Title: Bacteroides thetaiotaomicron BT_1035 Coagulation factor 5/8 type, C-terminal [Q8A8Y2]

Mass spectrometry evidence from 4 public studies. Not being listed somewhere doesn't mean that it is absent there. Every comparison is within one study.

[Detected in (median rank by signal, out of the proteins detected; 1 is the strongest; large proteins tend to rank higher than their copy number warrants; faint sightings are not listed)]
- cultured cells  no. 820 of 1500 (1 study)
- cultured cells (Bacteroides thetaiotaomicron with Agathobacter rectalis)  no. 1300 of 2000 (1 study)

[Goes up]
- Bacteroides thetaiotaomicron VPI-5482 cultures in minimal medium | egg-white protein vs glucose as sole carbon source | quantified only in Egg white (n=3)
- Bacteroides thetaiotaomicron VPI-5482 cultures in minimal medium | mucin vs glucose as sole carbon source | quantified only in Mucin (n=3)
- Bacteroides thetaiotaomicron VPI-5482 cultures in minimal medium | egg-white protein vs yeast protein as sole carbon source | quantified only in Egg white (n=4)
- whole cells of Bacteroides thetaiotaomicron VPI-5482 | rokA deletion in ppGpp0 background vs ppGpp0 alone | 1.9x (n=6)